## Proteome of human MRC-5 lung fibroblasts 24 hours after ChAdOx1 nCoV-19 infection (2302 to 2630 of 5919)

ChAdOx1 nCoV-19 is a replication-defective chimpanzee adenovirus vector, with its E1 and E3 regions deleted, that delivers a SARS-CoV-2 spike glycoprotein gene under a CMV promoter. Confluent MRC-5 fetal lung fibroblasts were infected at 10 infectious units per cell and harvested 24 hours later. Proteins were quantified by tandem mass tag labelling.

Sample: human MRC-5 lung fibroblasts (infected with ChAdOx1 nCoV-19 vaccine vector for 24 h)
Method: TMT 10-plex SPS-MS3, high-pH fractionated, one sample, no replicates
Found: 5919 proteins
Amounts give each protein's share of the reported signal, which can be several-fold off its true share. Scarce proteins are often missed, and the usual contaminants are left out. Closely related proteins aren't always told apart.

2-iminobutanoate/2-iminopropanoate deaminase (RIDA) [P52758]: 100 ppm; Probable E3 ubiquitin-protein ligase HERC1 (HERC1) [Q15751]: 100 ppm; A-kinase anchor protein 8 (AKAP8) [O43823]: 100 ppm; von Willebrand factor A domain-containing protein 5A (VWA5A) [O00534]: 100 ppm; Small glutamine-rich tetratricopeptide repeat-containing protein beta (SGTB) [Q96EQ0]: 100 ppm; Tubulin--tyrosine ligase-like protein 12 (TTLL12) [Q14166]: 100 ppm; Integrin alpha-8 (ITGA8) [P53708]: 100 ppm; Sphingomyelin phosphodiesterase 4 (SMPD4) [Q9NXE4]: 100 ppm; RUN and FYVE domain-containing protein 2 (RUFY2) [Q8WXA3]: 100 ppm; Tyrosine-protein kinase ABL1 (ABL1) [P00519]: 100 ppm; Pre-mRNA-processing factor 19 (PRPF19) [Q9UMS4]: 100 ppm; Serine/threonine-protein phosphatase 4 regulatory subunit 3A (PPP4R3A) [Q6IN85]: 100 ppm; Armadillo repeat-containing X-linked protein 3 (ARMCX3) [Q9UH62]: 100 ppm; Perilipin-2 (PLIN2) [Q99541]: 100 ppm; tRNA N6-adenosine threonylcarbamoyltransferase (OSGEP) [Q9NPF4]: 100 ppm; Zinc finger protein-like 1 (ZFPL1) [O95159]: 100 ppm; Rho GTPase-activating protein 21 (ARHGAP21) [Q5T5U3]: 100 ppm; SH3-containing GRB2-like protein 3-interacting protein 1 (SGIP1) [Q9BQI5]: 100 ppm; SLIT-ROBO Rho GTPase-activating protein 2 (SRGAP2) [O75044]: 100 ppm; Angiomotin-like protein 2 (AMOTL2) [Q9Y2J4]: 100 ppm; GDH/6PGL endoplasmic bifunctional protein (H6PD) [O95479]: 100 ppm; Anillin (ANLN) [Q9NQW6]: 100 ppm; Serine hydrolase BPHL (BPHL) [Q86WA6]: 100 ppm; Methyl-CpG-binding protein 2 (MECP2) [P51608]: 100 ppm; ER degradation-enhancing alpha-mannosidase-like protein 3 (EDEM3) [Q9BZQ6]: 100 ppm.
OTU domain-containing protein 7B (OTUD7B) [Q6GQQ9]: 100 ppm; Acidic leucine-rich nuclear phosphoprotein 32 family member B (ANP32B) [Q92688]: 100 ppm; General transcription factor IIF subunit 2 (GTF2F2) [P13984]: 100 ppm; Follistatin-related protein 1 (FSTL1) [Q12841]: 100 ppm; Vesicle transport protein USE1 (USE1) [Q9NZ43]: 100 ppm; Heterogeneous nuclear ribonucleoprotein L-like (HNRNPLL) [Q8WVV9]: 99 ppm; Glutaminyl-peptide cyclotransferase-like protein (QPCTL) [Q9NXS2]: 99 ppm; 1-phosphatidylinositol 3-phosphate 5-kinase (PIKFYVE) [Q9Y2I7]: 99 ppm; Ubiquitin-protein ligase E3C (UBE3C) [Q15386]: 99 ppm; Collagen triple helix repeat-containing protein 1 (CTHRC1) [Q96CG8]: 99 ppm; Oxysterol-binding protein-related protein 9 (OSBPL9) [Q96SU4]: 99 ppm; Mitochondrial import receptor subunit TOM5 homolog (TOMM5) [Q8N4H5]: 99 ppm; Nuclear inhibitor of protein phosphatase 1 (PPP1R8) [Q12972]: 99 ppm; Ras-related protein Rap-1A (RAP1A) [P62834]: 99 ppm; MOB kinase activator 1B (MOB1B) [Q7L9L4]: 99 ppm; Delta-1-pyrroline-5-carboxylate dehydrogenase, mitochondrial (ALDH4A1) [P30038]: 99 ppm; Bystin (BYSL) [Q13895]: 99 ppm; Calcium-binding and coiled-coil domain-containing protein 1 (CALCOCO1) [Q9P1Z2]: 99 ppm; E3 ubiquitin-protein ligase RNF114 (RNF114) [Q9Y508]: 99 ppm; Homer protein homolog 3 (HOMER3) [Q9NSC5]: 99 ppm; Sorting nexin-27 (SNX27) [Q96L92]: 99 ppm; SLAIN motif-containing protein 2 (SLAIN2) [Q9P270]: 99 ppm; Cyclin-K (CCNK) [O75909]: 99 ppm; Elongin-C (ELOC) [Q15369]: 99 ppm; Peptidyl-prolyl cis-trans isomerase-like 1 (PPIL1) [Q9Y3C6]: 99 ppm.
Lipoamide acyltransferase component of branched-chain alpha-keto acid dehydrogenase complex, mitochondrial (DBT) [P11182]: 98 ppm; Abl interactor 1 (ABI1) [Q8IZP0]: 98 ppm; Ubiquitin carboxyl-terminal hydrolase MINDY-3 (MINDY3) [Q9H8M7]: 98 ppm; Osteoclast-stimulating factor 1 (OSTF1) [Q92882]: 98 ppm; Electron transfer flavoprotein-ubiquinone oxidoreductase, mitochondrial (ETFDH) [Q16134]: 98 ppm; Nuclear pore complex protein Nup107 (NUP107) [P57740]: 98 ppm; BRO1 domain-containing protein BROX (BROX) [Q5VW32]: 98 ppm; Methylcrotonoyl-CoA carboxylase beta chain, mitochondrial (MCCC2) [Q9HCC0]: 98 ppm; Gamma-aminobutyric acid receptor-associated protein-like 2 (GABARAPL2) [P60520]: 98 ppm; Chitinase domain-containing protein 1 (CHID1) [Q9BWS9]: 98 ppm; HEAT repeat-containing protein 5B (HEATR5B) [Q9P2D3]: 98 ppm; Adhesion G protein-coupled receptor E5 (ADGRE5) [P48960]: 98 ppm; Mitochondrial peptide methionine sulfoxide reductase (MSRA) [Q9UJ68]: 98 ppm; DENN domain-containing protein 4C (DENND4C) [Q5VZ89]: 98 ppm; Intermembrane lipid transfer protein VPS13A (VPS13A) [Q96RL7]: 98 ppm; Polymerase delta-interacting protein 2 (POLDIP2) [Q9Y2S7]: 98 ppm; Pre-mRNA-splicing factor RBM22 (RBM22) [Q9NW64]: 98 ppm; Polypeptide N-acetylgalactosaminyltransferase 1 (GALNT1) [Q10472]: 98 ppm; Sepiapterin reductase (SPR) [P35270]: 97 ppm; Beta-mannosidase (MANBA) [O00462]: 97 ppm; Serine/threonine-protein kinase MARK2 (MARK2) [Q7KZI7]: 97 ppm; Tudor domain-containing protein 7 (TDRD7) [Q8NHU6]: 97 ppm; Oxysterol-binding protein-related protein 1 (OSBPL1A) [Q9BXW6]: 97 ppm; Complement component 1 Q subcomponent-binding protein, mitochondrial (C1QBP) [Q07021]: 97 ppm; Beta-actin-like protein 2 (ACTBL2) [Q562R1]: 97 ppm.
Eukaryotic translation initiation factor 2D (EIF2D) [P41214]: 97 ppm; Tyrosine-protein phosphatase non-receptor type substrate 1 (SIRPA) [P78324]: 97 ppm; Neurobeachin-like protein 1 (NBEAL1) [Q6ZS30]: 97 ppm; Amphiphysin (AMPH) [P49418]: 97 ppm; FUN14 domain-containing protein 2 (FUNDC2) [Q9BWH2]: 97 ppm; Sorting nexin-4 (SNX4) [O95219]: 97 ppm; Acidic leucine-rich nuclear phosphoprotein 32 family member E (ANP32E) [Q9BTT0]: 97 ppm; 3-hydroxyisobutyryl-CoA hydrolase, mitochondrial (HIBCH) [Q6NVY1]: 97 ppm; Trinucleotide repeat-containing gene 6B protein (TNRC6B) [Q9UPQ9]: 97 ppm; Ras-related protein R-Ras2 (RRAS2) [P62070]: 97 ppm; Dolichyl-diphosphooligosaccharide--protein glycosyltransferase subunit STT3B (STT3B) [Q8TCJ2]: 97 ppm; Saccharopine dehydrogenase-like oxidoreductase (SCCPDH) [Q8NBX0]: 97 ppm; NADH dehydrogenase [ubiquinone] iron-sulfur protein 6, mitochondrial (NDUFS6) [O75380]: 97 ppm; Rho guanine nucleotide exchange factor 10 (ARHGEF10) [O15013]: 96 ppm; AP-3 complex subunit sigma-1 (AP3S1) [Q92572]: 96 ppm; Protein SCAF11 (SCAF11) [Q99590]: 96 ppm; Sodium/potassium-transporting ATPase subunit beta-1 (ATP1B1) [P05026]: 96 ppm; Extracellular matrix protein 1 (ECM1) [Q16610]: 96 ppm; Actin-related protein 2/3 complex subunit 5-like protein (ARPC5L) [Q9BPX5]: 96 ppm; Vacuolar protein sorting-associated protein 28 homolog (VPS28) [Q9UK41]: 96 ppm; ER membrane protein complex subunit 8 (EMC8) [O43402]: 96 ppm; ELMO domain-containing protein 2 (ELMOD2) [Q8IZ81]: 96 ppm; Breakpoint cluster region protein (BCR) [P11274]: 96 ppm; Basal cell adhesion molecule (BCAM) [P50895]: 96 ppm; Eukaryotic translation initiation factor 6 (EIF6) [P56537]: 96 ppm.
DNA repair protein complementing XP-C cells (XPC) [Q01831]: 96 ppm; eIF5-mimic protein 1 (BZW2) [Q9Y6E2]: 96 ppm; Transcription elongation factor A protein-like 4 (TCEAL4) [Q96EI5]: 96 ppm; U3 small nucleolar RNA-interacting protein 2 (RRP9) [O43818]: 96 ppm; Synaptosomal-associated protein 29 (SNAP29) [O95721]: 95 ppm; Squalene monooxygenase (SQLE) [Q14534]: 95 ppm; Deoxycytidylate deaminase (DCTD) [P32321]: 95 ppm; Succinate dehydrogenase [ubiquinone] iron-sulfur subunit, mitochondrial (SDHB) [P21912]: 95 ppm; Cell division cycle protein 27 homolog (CDC27) [P30260]: 95 ppm; TATA-binding protein-associated factor 172 (BTAF1) [O14981]: 95 ppm; Mevalonate kinase (MVK) [Q03426]: 95 ppm; Coiled-coil domain-containing protein 86 (CCDC86) [Q9H6F5]: 95 ppm; Actin-like protein 6A (ACTL6A) [O96019]: 95 ppm; Frizzled-6 (FZD6) [O60353]: 95 ppm; Transmembrane prolyl 4-hydroxylase (P4HTM) [Q9NXG6]: 95 ppm; Sister chromatid cohesion protein PDS5 homolog B (PDS5B) [Q9NTI5]: 95 ppm; Histone H1.2 (H1-2) [P16403]: 95 ppm; RAD50-interacting protein 1 (RINT1) [Q6NUQ1]: 95 ppm; Forkhead box protein K1 (FOXK1) [P85037]: 95 ppm; Protein FAM98B (FAM98B) [Q52LJ0]: 95 ppm; Cell cycle progression protein 1 (CCPG1) [Q9ULG6]: 95 ppm; Splicing factor 45 (RBM17) [Q96I25]: 95 ppm; Propionyl-CoA carboxylase alpha chain, mitochondrial (PCCA) [P05165]: 95 ppm; COMM domain-containing protein 1 (COMMD1) [Q8N668]: 94 ppm; Histone deacetylase complex subunit SAP18 (SAP18) [O00422]: 94 ppm.
Nucleolar protein 6 (NOL6) [Q9H6R4]: 94 ppm; Conserved oligomeric Golgi complex subunit 2 (COG2) [Q14746]: 94 ppm; Hydroxymethylglutaryl-CoA synthase, cytoplasmic (HMGCS1) [Q01581]: 94 ppm; Trans-3-hydroxy-L-proline dehydratase (L3HYPDH) [Q96EM0]: 94 ppm; PTB domain-containing engulfment adapter protein 1 (GULP1) [Q9UBP9]: 94 ppm; Lysosomal phospholipase A and acyltransferase (PLA2G15) [Q8NCC3]: 94 ppm; Serine dehydratase-like (SDSL) [Q96GA7]: 94 ppm; Exportin-6 (XPO6) [Q96QU8]: 94 ppm; Prefoldin subunit 4 (PFDN4) [Q9NQP4]: 94 ppm; Peroxisomal bifunctional enzyme (EHHADH) [Q08426]: 94 ppm; Cytoplasmic 60S subunit biogenesis factor ZNF622 (ZNF622) [Q969S3]: 94 ppm; Lysosome-associated membrane glycoprotein 1 (LAMP1) [P11279]: 94 ppm; Macrophage-capping protein (CAPG) [P40121]: 94 ppm; Complement C1s subcomponent (C1S) [P09871]: 94 ppm; Protein NipSnap homolog 2 (NIPSNAP2) [O75323]: 94 ppm; E3 ubiquitin-protein ligase Itchy homolog (ITCH) [Q96J02]: 94 ppm; Cell division cycle protein 23 homolog (CDC23) [Q9UJX2]: 93 ppm; Eukaryotic translation initiation factor 4E type 2 (EIF4E2) [O60573]: 93 ppm; Protein S100-A10 (S100A10) [P60903]: 93 ppm; Ribosome production factor 2 homolog (RPF2) [Q9H7B2]: 93 ppm; Trophoblast glycoprotein (TPBG) [Q13641]: 93 ppm; Importin subunit alpha-4 (KPNA3) [O00505]: 93 ppm; Ragulator complex protein LAMTOR1 (LAMTOR1) [Q6IAA8]: 93 ppm; Glycolipid transfer protein (GLTP) [Q9NZD2]: 93 ppm; ADP-ribosylhydrolase ARH3 (ADPRS) [Q9NX46]: 93 ppm.
Wings apart-like protein homolog (WAPL) [Q7Z5K2]: 93 ppm; NF-X1-type zinc finger protein NFXL1 (NFXL1) [Q6ZNB6]: 93 ppm; Ribosome biogenesis regulatory protein homolog (RRS1) [Q15050]: 93 ppm; Testis-expressed protein 264 (TEX264) [Q9Y6I9]: 93 ppm; Syntaxin-18 (STX18) [Q9P2W9]: 93 ppm; Leucine zipper transcription factor-like protein 1 (LZTFL1) [Q9NQ48]: 93 ppm; Plexin-A1 (PLXNA1) [Q9UIW2]: 93 ppm; Coatomer subunit gamma-2 (COPG2) [Q9UBF2]: 93 ppm; E3 ubiquitin-protein ligase synoviolin (SYVN1) [Q86TM6]: 93 ppm; Intraflagellar transport protein 27 homolog (IFT27) [Q9BW83]: 92 ppm; Histone H1.3 (H1-3) [P16402]: 92 ppm; Superkiller complex protein 8 (SKIC8) [Q9GZS3]: 92 ppm; Transmembrane emp24 domain-containing protein 5 (TMED5) [Q9Y3A6]: 92 ppm; Phosphopantothenate--cysteine ligase (PPCS) [Q9HAB8]: 92 ppm; Voltage-gated monoatomic cation channel TMEM109 (TMEM109) [Q9BVC6]: 92 ppm; Vacuolar protein sorting-associated protein 37A (VPS37A) [Q8NEZ2]: 92 ppm; Regulator of microtubule dynamics protein 3 (RMDN3) [Q96TC7]: 92 ppm; Protein NDRG3 (NDRG3) [Q9UGV2]: 92 ppm; Nectin-3 (NECTIN3) [Q9NQS3]: 92 ppm; SR-related and CTD-associated factor 4 (SCAF4) [O95104]: 92 ppm; Histone-lysine N-methyltransferase SETD7 (SETD7) [Q8WTS6]: 92 ppm; Telomerase protein component 1 (TEP1) [Q99973]: 92 ppm; Proliferation marker protein Ki-67 (MKI67) [P46013]: 92 ppm; Splicing factor 3A subunit 2 (SF3A2) [Q15428]: 92 ppm; Caspase-6 (CASP6) [P55212]: 92 ppm.
Tropomyosin alpha-3 chain (TPM3) [P06753]: 92 ppm; Holocytochrome c-type synthase (HCCS) [P53701]: 92 ppm; Exostosin-2 (EXT2) [Q93063]: 92 ppm; Sialidase-1 (NEU1) [Q99519]: 91 ppm; Mannose-1-phosphate guanylyltransferase catalytic subunit beta (GMPPB) [Q9Y5P6]: 91 ppm; DDB1- and CUL4-associated factor 8 (DCAF8) [Q5TAQ9]: 91 ppm; Methionine synthase reductase (MTRR) [Q9UBK8]: 91 ppm; Gamma-glutamylcyclotransferase (GGCT) [O75223]: 91 ppm; WAS/WASL-interacting protein family member 2 (WIPF2) [Q8TF74]: 91 ppm; Stromal cell-derived factor 2-like protein 1 (SDF2L1) [Q9HCN8]: 91 ppm; Proteasome subunit beta type-8 (PSMB8) [P28062]: 91 ppm; Protein IWS1 homolog (IWS1) [Q96ST2]: 91 ppm; Adenosine deaminase (ADA) [P00813]: 90 ppm; Transient receptor potential cation channel subfamily M member 4 (TRPM4) [Q8TD43]: 90 ppm; Mitochondrial disaggregase (CLPB) [Q9H078]: 90 ppm; POTE ankyrin domain family member I (POTEI) [P0CG38]: 90 ppm; Apoptosis-stimulating of p53 protein 2 (TP53BP2) [Q13625]: 90 ppm; Protein Wnt-5b (WNT5B) [Q9H1J7]: 90 ppm; Calcium uniporter protein, mitochondrial (MCU) [Q8NE86]: 90 ppm; Exosome complex component RRP42 (EXOSC7) [Q15024]: 90 ppm; Cyclin-dependent kinase 4 (CDK4) [P11802]: 90 ppm; Protein MTSS 2 (MTSS2) [Q765P7]: 90 ppm; Ribonuclease P protein subunit p30 (RPP30) [P78346]: 90 ppm; Antigen peptide transporter 1 (TAP1) [Q03518]: 90 ppm; ATP synthase F(0) complex subunit e, mitochondrial (ATP5ME) [P56385]: 90 ppm.
Ras-related protein Rab-4A (RAB4A) [P20338]: 90 ppm; DNA replication licensing factor MCM3 (MCM3) [P25205]: 90 ppm; UDP-N-acetylglucosamine--peptide N-acetylglucosaminyltransferase 110 kDa subunit (OGT) [O15294]: 89 ppm; Disks large-associated protein 4 (DLGAP4) [Q9Y2H0]: 89 ppm; Selenocysteine-specific elongation factor (EEFSEC) [P57772]: 89 ppm; THUMP domain-containing protein 1 (THUMPD1) [Q9NXG2]: 89 ppm; Inhibitor of nuclear factor kappa-B kinase subunit alpha (CHUK) [O15111]: 89 ppm; Protein SDA1 homolog (SDAD1) [Q9NVU7]: 89 ppm; Tripartite motif-containing protein 26 (TRIM26) [Q12899]: 89 ppm; SH3 domain-binding protein 1 (SH3BP1) [Q9Y3L3]: 89 ppm; SRSF protein kinase 2 (SRPK2) [P78362]: 89 ppm; Autophagy-related protein 16-1 (ATG16L1) [Q676U5]: 89 ppm; Protein O-glucosyltransferase 1 (POGLUT1) [Q8NBL1]: 89 ppm; Ethylmalonyl-CoA decarboxylase (ECHDC1) [Q9NTX5]: 89 ppm; Protein tyrosine phosphatase type IVA 2 (PTP4A2) [Q12974]: 89 ppm; Long-chain fatty acid transport protein 1 (SLC27A1) [Q6PCB7]: 89 ppm; Serine/threonine-protein phosphatase 6 catalytic subunit (PPP6C) [O00743]: 89 ppm; Ribosomal biogenesis protein LAS1L (LAS1L) [Q9Y4W2]: 88 ppm; N-sulphoglucosamine sulphohydrolase (SGSH) [P51688]: 88 ppm; STAM-binding protein (STAMBP) [O95630]: 88 ppm; Negative elongation factor B (NELFB) [Q8WX92]: 88 ppm; TRAF family member-associated NF-kappa-B activator (TANK) [Q92844]: 88 ppm; Vacuolar protein-sorting-associated protein 36 (VPS36) [Q86VN1]: 88 ppm; Collagen alpha-1(IV) chain (COL4A1) [P02462]: 88 ppm; Proteasome subunit beta type-6 (PSMB6) [P28072]: 88 ppm.
Hepatoma-derived growth factor-related protein 3 (HDGFL3) [Q9Y3E1]: 88 ppm; Bromodomain-containing protein 4 (BRD4) [O60885]: 88 ppm; Protein PBDC1 (PBDC1) [Q9BVG4]: 88 ppm; Cytochrome c oxidase subunit NDUFA4 (NDUFA4) [O00483]: 88 ppm; MICOS complex subunit MIC27 (APOOL) [Q6UXV4]: 88 ppm; cAMP-dependent protein kinase catalytic subunit beta (PRKACB) [P22694]: 88 ppm; Acetyl-coenzyme A transporter 1 (SLC33A1) [O00400]: 88 ppm; Shiftless antiviral inhibitor of ribosomal frameshifting protein (SHFL) [Q9NUL5]: 88 ppm; Interferon-induced protein with tetratricopeptide repeats 5 (IFIT5) [Q13325]: 88 ppm; Calcineurin B homologous protein 1 (CHP1) [Q99653]: 88 ppm; Signal recognition particle 19 kDa protein (SRP19) [P09132]: 87 ppm; Heat shock 70 kDa protein 12A (HSPA12A) [O43301]: 87 ppm; Neurogenic locus notch homolog protein 3 (NOTCH3) [Q9UM47]: 87 ppm; CD81 antigen (CD81) [P60033]: 87 ppm; Nectin-2 (NECTIN2) [Q92692]: 87 ppm; Nucleoporin NUP35 (NUP35) [Q8NFH5]: 87 ppm; Charged multivesicular body protein 1a (CHMP1A) [Q9HD42]: 87 ppm; Peroxisomal acyl-coenzyme A oxidase 3 (ACOX3) [O15254]: 87 ppm; Calpain-7 (CAPN7) [Q9Y6W3]: 87 ppm; CB1 cannabinoid receptor-interacting protein 1 (CNRIP1) [Q96F85]: 87 ppm; Methylthioribulose-1-phosphate dehydratase (APIP) [Q96GX9]: 87 ppm; Anthrax toxin receptor 1 (ANTXR1) [Q9H6X2]: 87 ppm; Phosphomannomutase 1 (PMM1) [Q92871]: 87 ppm; Golgin subfamily A member 1 (GOLGA1) [Q92805]: 87 ppm; Cytochrome b5 type B (CYB5B) [O43169]: 87 ppm.
Cullin-associated NEDD8-dissociated protein 2 (CAND2) [O75155]: 87 ppm; Peroxisomal membrane protein PEX14 (PEX14) [O75381]: 87 ppm; KRR1 small subunit processome component homolog (KRR1) [Q13601]: 87 ppm; SH2 domain-containing protein 4A (SH2D4A) [Q9H788]: 87 ppm; E3 ubiquitin-protein ligase RNF25 (RNF25) [Q96BH1]: 87 ppm; eEF1A lysine and N-terminal methyltransferase (METTL13) [Q8N6R0]: 86 ppm; ATP-dependent RNA helicase DDX50 (DDX50) [Q9BQ39]: 86 ppm; Hsp70-binding protein 1 (HSPBP1) [Q9NZL4]: 86 ppm; Cysteine desulfurase (NFS1) [Q9Y697]: 86 ppm; Histone deacetylase 7 (HDAC7) [Q8WUI4]: 86 ppm; Torsin-1A (TOR1A) [O14656]: 86 ppm; Zinc finger protein 222 (ZNF222) [Q9UK12]: 86 ppm; Thymosin beta-4 (TMSB4X) [P62328]: 86 ppm; EH domain-containing protein 3 (EHD3) [Q9NZN3]: 86 ppm; Protein kinase C and casein kinase substrate in neurons protein 3 (PACSIN3) [Q9UKS6]: 86 ppm; 5'-AMP-activated protein kinase subunit beta-1 (PRKAB1) [Q9Y478]: 86 ppm; Deoxyribose-phosphate aldolase (DERA) [Q9Y315]: 86 ppm; Protein RUFY3 (RUFY3) [Q7L099]: 86 ppm; Arf-GAP with SH3 domain, ANK repeat and PH domain-containing protein 2 (ASAP2) [O43150]: 86 ppm; Ubiquilin-2 (UBQLN2) [Q9UHD9]: 86 ppm; Ubiquitin carboxyl-terminal hydrolase 48 (USP48) [Q86UV5]: 85 ppm; Zinc transporter ZIP10 (SLC39A10) [Q9ULF5]: 85 ppm; Sorting nexin-8 (SNX8) [Q9Y5X2]: 85 ppm; UBX domain-containing protein 6 (UBXN6) [Q9BZV1]: 85 ppm; Glycerophosphodiester phosphodiesterase 1 (GDE1) [Q9NZC3]: 85 ppm.
Receptor-interacting serine/threonine-protein kinase 2 (RIPK2) [O43353]: 85 ppm; Ubiquitin thioesterase otulin (OTULIN) [Q96BN8]: 85 ppm; Small nuclear ribonucleoprotein E (SNRPE) [P62304]: 85 ppm; FAST kinase domain-containing protein 4 (TBRG4) [Q969Z0]: 85 ppm; Ribosomal protein uL30-like (RPL7L1) [Q6DKI1]: 85 ppm; U6 snRNA-associated Sm-like protein LSm2 (LSM2) [Q9Y333]: 85 ppm; Nucleoporin p54 (NUP54) [Q7Z3B4]: 85 ppm; Monocarboxylate transporter 1 (SLC16A1) [P53985]: 85 ppm; Paralemmin-1 (PALM) [O75781]: 85 ppm; tRNA (guanine(27)-N(2))-dimethyltransferase (TRMT1L) [Q7Z2T5]: 85 ppm; DnaJ homolog subfamily C member 1 (DNAJC1) [Q96KC8]: 85 ppm; ATP synthase F(0) complex subunit g, mitochondrial (ATP5MG) [O75964]: 85 ppm; Phosphoglucomutase-like protein 5 (PGM5) [Q15124]: 85 ppm; Ubiquitin carboxyl-terminal hydrolase 39 (USP39) [Q53GS9]: 84 ppm; RWD domain-containing protein 1 (RWDD1) [Q9H446]: 84 ppm; Serine/threonine-protein phosphatase 6 regulatory ankyrin repeat subunit A (ANKRD28) [O15084]: 84 ppm; Protein arginine methyltransferase NDUFAF7, mitochondrial (NDUFAF7) [Q7L592]: 84 ppm; Matrix-remodeling-associated protein 7 (MXRA7) [P84157]: 84 ppm; SUN domain-containing ossification factor (SUCO) [Q9UBS9]: 84 ppm; Protein phosphatase Slingshot homolog 3 (SSH3) [Q8TE77]: 84 ppm; General transcription factor 3C polypeptide 1 (GTF3C1) [Q12789]: 84 ppm; Rab-like protein 3 (RABL3) [Q5HYI8]: 84 ppm; Pleiotrophin (PTN) [P21246]: 84 ppm; Protein MEMO1 (MEMO1) [Q9Y316]: 84 ppm; Methylthioribose-1-phosphate isomerase (MRI1) [Q9BV20]: 84 ppm.
Sperm-associated antigen 7 (SPAG7) [O75391]: 84 ppm; Plasma alpha-L-fucosidase (FUCA2) [Q9BTY2]: 84 ppm; Pre-mRNA-splicing regulator WTAP (WTAP) [Q15007]: 84 ppm; Deoxyuridine 5'-triphosphate nucleotidohydrolase, mitochondrial (DUT) [P33316]: 84 ppm; Ribose-phosphate pyrophosphokinase 2 (PRPS2) [P11908]: 84 ppm; Heterogeneous nuclear ribonucleoprotein A0 (HNRNPA0) [Q13151]: 84 ppm; Pleckstrin homology domain-containing family M member 2 (PLEKHM2) [Q8IWE5]: 84 ppm; Calcium-regulated heat-stable protein 1 (CARHSP1) [Q9Y2V2]: 84 ppm; Translation initiation factor eIF2B subunit beta (EIF2B2) [P49770]: 84 ppm; Ketosamine-3-kinase (FN3KRP) [Q9HA64]: 83 ppm; Death-inducer obliterator 1 (DIDO1) [Q9BTC0]: 83 ppm; GDP-mannose 4,6 dehydratase (GMDS) [O60547]: 83 ppm; Elongator complex protein 2 (ELP2) [Q6IA86]: 83 ppm; NADH dehydrogenase [ubiquinone] 1 subunit C2 (NDUFC2) [O95298]: 83 ppm; Superoxide dismutase [Mn], mitochondrial (SOD2) [P04179]: 83 ppm; Disco-interacting protein 2 homolog B (DIP2B) [Q9P265]: 83 ppm; COMM domain-containing protein 4 (COMMD4) [Q9H0A8]: 83 ppm; Myosin light chain 6B (MYL6B) [P14649]: 83 ppm; Synaptophysin-like protein 1 (SYPL1) [Q16563]: 83 ppm; Lipase maturation factor 2 (LMF2) [Q9BU23]: 83 ppm; Regulator of nonsense transcripts 3B (UPF3B) [Q9BZI7]: 83 ppm; Cell death regulator Aven (AVEN) [Q9NQS1]: 83 ppm; Cleavage and polyadenylation specificity factor subunit 2 (CPSF2) [Q9P2I0]: 83 ppm; Mannose-6-phosphate isomerase (MPI) [P34949]: 83 ppm; 17S U2 SnRNP complex component HTATSF1 (HTATSF1) [O43719]: 83 ppm.
Nephrocystin-3 (NPHP3) [Q7Z494]: 83 ppm; Periodic tryptophan protein 1 homolog (PWP1) [Q13610]: 83 ppm; Bifunctional arginine demethylase and lysyl-hydroxylase JMJD6 (JMJD6) [Q6NYC1]: 83 ppm; Regulation of nuclear pre-mRNA domain-containing protein 2 (RPRD2) [Q5VT52]: 83 ppm.